Ononitol

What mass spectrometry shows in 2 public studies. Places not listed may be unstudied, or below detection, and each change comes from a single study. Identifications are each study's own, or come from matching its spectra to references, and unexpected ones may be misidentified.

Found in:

gastrocnemius muscle (Mus musculus)  1 study
brain (Rattus norvegicus)  1 study

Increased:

HIP human amylin transgenic vs wild type [brain of 1-year-old rats]: 3.9-fold (n=10)